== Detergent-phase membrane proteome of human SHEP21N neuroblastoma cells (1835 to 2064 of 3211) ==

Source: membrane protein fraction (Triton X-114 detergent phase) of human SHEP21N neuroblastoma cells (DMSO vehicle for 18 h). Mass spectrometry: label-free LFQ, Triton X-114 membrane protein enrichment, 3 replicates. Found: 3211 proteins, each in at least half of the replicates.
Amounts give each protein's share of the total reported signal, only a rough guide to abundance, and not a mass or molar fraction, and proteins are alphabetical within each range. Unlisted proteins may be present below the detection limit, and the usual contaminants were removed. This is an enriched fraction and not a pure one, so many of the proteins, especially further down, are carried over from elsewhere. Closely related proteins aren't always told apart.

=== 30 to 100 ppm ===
ABHD4 ((Lyso)-N-acylphosphatidylethanolamine lipase); ACLY (ATP-citrate synthase); ADGRL2 (Latrophilin-2); ANTKMT (Adenine nucleotide translocase lysine N-methyltransferase); ARCN1 (Coatomer subunit delta); ARL2 (ADP-ribosylation factor-like protein 2); ATAD3B (ATPase family AAA domain-containing protein 3B); B4GAT1 (Beta-1,4-glucuronyltransferase 1); BUB1 (Mitotic checkpoint serine/threonine-protein kinase BUB1).
C4BPA (C4b-binding protein alpha chain); CACYBP (Calcyclin-binding protein); CCDC127 (Coiled-coil domain-containing protein 127); CDC23 (Cell division cycle protein 23 homolog); CDC45 (Cell division control protein 45 homolog); CHRAC1 (Chromatin accessibility complex protein 1); CIAO2A (Cytosolic iron-sulfur assembly component 2A); CKAP5 (Cytoskeleton-associated protein 5); COMMD3 (COMM domain-containing protein 3).
COMMD4 (COMM domain-containing protein 4); COQ10B (Coenzyme Q-binding protein COQ10 homolog B, mitochondrial); COX14 (Cytochrome c oxidase assembly protein COX14); CPNE1 (Copine-1); CYB561A3 (Lysosomal membrane ascorbate-dependent ferrireductase CYB561A3); DAG1 (Dystroglycan 1); DHX32 (Putative pre-mRNA-splicing factor ATP-dependent RNA helicase DHX32); DNAJC13 (DnaJ homolog subfamily C member 13); DNM1 (Dynamin-1).
DYNC1LI1 (Cytoplasmic dynein 1 light intermediate chain 1); EBAG9 (Receptor-binding cancer antigen expressed on SiSo cells); EDEM3 (ER degradation-enhancing alpha-mannosidase-like protein 3); EIF2B4 (Translation initiation factor eIF2B subunit delta); EIF5B (Eukaryotic translation initiation factor 5B); ERCC2 (General transcription and DNA repair factor IIH helicase subunit XPD); EVA1A (Protein eva-1 homolog A); EXOC6B (Exocyst complex component 6B); FAM219A (Protein FAM219A).
FANCG (Fanconi anemia group G protein); GLIPR1 (Glioma pathogenesis-related protein 1); GLIPR2 (Golgi-associated plant pathogenesis-related protein 1); GMPPB (Mannose-1-phosphate guanylyltransferase catalytic subunit beta); GNL3 (Guanine nucleotide-binding protein-like 3); GORASP2 (Golgi reassembly-stacking protein 2); GPN3 (GPN-loop GTPase 3); GTF2I (General transcription factor II-I); HECTD3 (E3 ubiquitin-protein ligase HECTD3).
HSP90B1 (Endoplasmin); IFT80/TRIM59 (Intraflagellar transport protein 80 homolog); IGSF8 (Immunoglobulin superfamily member 8); ILRUN (Protein ILRUN); KARS1 (Lysine--tRNA ligase); KIDINS220 (Kinase D-interacting substrate of 220 kDa); LDLR (Low-density lipoprotein receptor); LIPA (Lysosomal acid lipase/cholesteryl ester hydrolase); LYPLA2 (Acyl-protein thioesterase 2).
MAPK14 (Mitogen-activated protein kinase 14); MAPK8 (Mitogen-activated protein kinase 8); MARCHF6 (E3 ubiquitin-protein ligase MARCHF6); MCAM (Cell surface glycoprotein MUC18); METTL13 (eEF1A lysine and N-terminal methyltransferase); MTARC1 (Mitochondrial amidoxime-reducing component 1); MZT2B/MZT2A (Mitotic-spindle organizing protein 2B); NRP1 (Neuropilin-1); NTMT1 (N-terminal Xaa-Pro-Lys N-methyltransferase 1).
NUP54 (Nucleoporin p54); NUP62 (Nuclear pore glycoprotein p62); OPA3 (Optic atrophy 3 protein); ORC5 (Origin recognition complex subunit 5); PALM3 (Paralemmin-3); PLD3 (5'-3' exonuclease PLD3); PLPP1 (Phospholipid phosphatase 1); PLSCR1 (Phospholipid scramblase 1); PNPLA4 (Patatin-like phospholipase domain-containing protein 4).
POLE4 (DNA polymerase epsilon subunit 4); POLR2C (DNA-directed RNA polymerase II subunit RPB3); PPFIBP1 (Liprin-beta-1); PRDX2 (Peroxiredoxin-2); PRELID3B (PRELI domain containing protein 3B); PRKAA1 (5'-AMP-activated protein kinase catalytic subunit alpha-1); PRKAG1 (5'-AMP-activated protein kinase subunit gamma-1); PRPF19 (Pre-mRNA-processing factor 19); PRPF8 (Pre-mRNA-processing-splicing factor 8).
PSMB1 (Proteasome subunit beta type-1); PSMB4 (Proteasome subunit beta type-4); PTPN12 (Tyrosine-protein phosphatase non-receptor type 12); RAF1 (RAF proto-oncogene serine/threonine-protein kinase); RBM39 (RNA-binding protein 39); REEP3 (Receptor expression-enhancing protein 3); RHOB (Rho-related GTP-binding protein RhoB); RNF121 (E3 ubiquitin ligase RNF121); RNF185 (E3 ubiquitin-protein ligase RNF185).
RNF213 (E3 ubiquitin-protein ligase RNF213); RPL22L1 (Ribosomal protein eL22-like); RRBP1 (Ribosome-binding protein 1); SDR39U1 (Epimerase family protein SDR39U1); SEC22A (Vesicle-trafficking protein SEC22a); SLC12A9 (Solute carrier family 12 member 9); SLC20A2 (Sodium-dependent phosphate transporter 2); SLC25A33 (Solute carrier family 25 member 33); SLC35G2 (Solute carrier family 35 member G2).
SLC39A11 (Zinc transporter ZIP11); SLC41A3 (Solute carrier family 41 member 3); SLC9A6 (Sodium/hydrogen exchanger 6); SMARCAD1 (SWI/SNF-related matrix-associated actin-dependent regulator of chromatin subfamily A containing DEAD/H box 1); SMDT1 (Essential MCU regulator, mitochondrial); SMYD3 (Histone-lysine N-methyltransferase SMYD3); SNAP29 (Synaptosomal-associated protein 29); SNX8 (Sorting nexin-8); SRP68 (Signal recognition particle subunit SRP68).
SRP72 (Signal recognition particle subunit SRP72); SRSF1 (Serine/arginine-rich splicing factor 1); STAT5B/STAT5A (Signal transducer and activator of transcription 5B); SUCLA2 (Succinate--CoA ligase [ADP-forming] subunit beta, mitochondrial); SYNE1 (Nesprin-1); SYS1 (Protein SYS1 homolog); TIMELESS (Protein timeless homolog); TMEM65 (Transmembrane protein 65); TMT1A (Thiol S-methyltransferase TMT1A).
TMX4 (Thioredoxin-related transmembrane protein 4); TSPAN8 (Tetraspanin-8); TTLL12 (Tubulin--tyrosine ligase-like protein 12); TXNRD1 (Thioredoxin reductase 1, cytoplasmic); UBXN8 (UBX domain-containing protein 8); UGCG (Ceramide glucosyltransferase); UQCC6 (Ubiquinol-cytochrome c reductase complex assembly factor 6); USP10 (Ubiquitin carboxyl-terminal hydrolase 10); VMA12 (Vacuolar ATPase assembly protein VMA12).
VMA22 (Vacuolar ATPase assembly protein VMA22); XPR1 (Solute carrier family 53 member 1); YWHAE (14-3-3 protein epsilon).

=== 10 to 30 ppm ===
ANAPC5 (Anaphase-promoting complex subunit 5); ANKRD28 (Serine/threonine-protein phosphatase 6 regulatory ankyrin repeat subunit A); ANXA7 (Annexin A7); AP2A1 (AP-2 complex subunit alpha-1); AP4B1 (AP-4 complex subunit beta-1); ARFIP2 (Arfaptin-2); ARL5B (ADP-ribosylation factor-like protein 5B); ARPC4 (Actin-related protein 2/3 complex subunit 4).
ATG3 (Ubiquitin-like-conjugating enzyme ATG3); ATP6V1E1 (V-type proton ATPase subunit E 1); CAVIN1 (Caveolae-associated protein 1); CCAR2 (Cell cycle and apoptosis regulator protein 2); CCNB2 (G2/mitotic-specific cyclin-B2); CDC42SE2 (CDC42 small effector protein 2); CHUK (Inhibitor of nuclear factor kappa-B kinase subunit alpha); CLASP2 (CLIP-associating protein 2).
CNOT7 (CCR4-NOT transcription complex subunit 7); COQ8B (Atypical kinase COQ8B, mitochondrial); COX11 (Cytochrome c oxidase assembly protein COX11, mitochondrial); CPOX (Oxygen-dependent coproporphyrinogen-III oxidase, mitochondrial); CSK (Tyrosine-protein kinase CSK); CTBP2 (C-terminal-binding protein 2); CYCS (Cytochrome c); CYP2U1 (Cytochrome P450 2U1).
DGKA (Diacylglycerol kinase alpha); DHRSX (Polyprenol dehydrogenase); DMAC2 (Distal membrane-arm assembly complex protein 2); DNAJC16 (DnaJ homolog subfamily C member 16); ECHDC1 (Ethylmalonyl-CoA decarboxylase); EEF1E1 (Eukaryotic translation elongation factor 1 epsilon-1); ETFB (Electron transfer flavoprotein subunit beta); ETNK1 (Ethanolamine kinase 1).
EXTL2 (Exostosin-like 2); FAM8A1 (Protein FAM8A1); FBXO21 (F-box only protein 21); FXR1 (RNA-binding protein FXR1); GET3 (ATPase GET3); GHDC (GH3 domain-containing protein); HACD1 (Very-long-chain (3R)-3-hydroxyacyl-CoA dehydratase 1); HDAC8 (Histone deacetylase 8).
HERPUD1 (Homocysteine-responsive endoplasmic reticulum-resident ubiquitin-like domain member 1 protein); HNRNPA1/HNRNPA1L2 (Heterogeneous nuclear ribonucleoprotein A1); HSPA5 (Endoplasmic reticulum chaperone BiP); INTS15 (Integrator complex subunit 15); ITPK1 (Inositol-tetrakisphosphate 1-kinase); LANCL1 (Glutathione S-transferase LANCL1); LMBR1 (Limb region 1 protein homolog); MAGED1 (Melanoma-associated antigen D1).
MFSD5 (Molybdate-anion transporter); MRC2 (C-type mannose receptor 2); MRFAP1 (MORF4 family-associated protein 1); MRPS7 (Small ribosomal subunit protein uS7m); MXRA8 (Matrix remodeling-associated protein 8); NASP (Nuclear autoantigenic sperm protein); NAV1 (Neuron navigator 1); NBEAL2 (Neurobeachin-like protein 2).
NEDD4L (E3 ubiquitin-protein ligase NEDD4-like); NOP58 (Nucleolar protein 58); NUP37 (Nucleoporin Nup37); P3H3 (Prolyl 3-hydroxylase 3); PAM (Peptidyl-glycine alpha-amidating monooxygenase); PANX1 (Pannexin-1); PARL (Presenilin-associated rhomboid-like protein, mitochondrial); PBXIP1 (Pre-B-cell leukemia transcription factor-interacting protein 1).
PDS5B (Sister chromatid cohesion protein PDS5 homolog B); PEF1 (Peflin); PHLDA2 (Pleckstrin homology-like domain family A member 2); PITPNC1 (Cytoplasmic phosphatidylinositol transfer protein 1); PLAAT3 (Phospholipase A and acyltransferase 3); POLD1 (DNA polymerase delta catalytic subunit); POLR2B (DNA-directed RNA polymerase II subunit RPB2); PPP2R5A (Serine/threonine-protein phosphatase 2A 56 kDa regulatory subunit alpha isoform).
PPT2 (Lysosomal thioesterase PPT2); PRPS1/PRPS1L1 (Ribose-phosphate pyrophosphokinase 1); PRRC1 (Protein PRRC1); PRXL2C (Peroxiredoxin-like 2C); PTCD3 (Small ribosomal subunit protein mS39); PXMP4 (Peroxisomal membrane protein 4); RANBP1 (Ran-specific GTPase-activating protein); RBM27 (RNA-binding protein 27).
RPL30 (Large ribosomal subunit protein eL30); RUVBL1 (RuvB-like 1); SEC23IP (SEC23-interacting protein); SELENOO (Protein adenylyltransferase SelO, mitochondrial); SERPINB6 (Serpin B6); SFXN4 (Sideroflexin-4); SLC6A8 (Sodium- and chloride-dependent creatine transporter 1); SLC8A1 (Sodium/calcium exchanger 1).
SRSF3 (Serine/arginine-rich splicing factor 3); STARD3 (StAR-related lipid transfer protein 3); SYNCRIP (Heterogeneous nuclear ribonucleoprotein Q); SYNE2 (Nesprin-2); TLCD3A (TLC domain-containing protein 3A); TLCD4 (TLC domain-containing protein 4); TMEM126B (Complex I assembly factor TMEM126B, mitochondrial); TMEM184C (Transmembrane protein 184C).
TSN (Translin); TVP23C/TVP23B (Golgi apparatus membrane protein TVP23 homolog C); UNC80 (Protein unc-80 homolog); URB2 (Unhealthy ribosome biogenesis protein 2 homolog); ZNHIT2 (Zinc finger HIT domain-containing protein 2).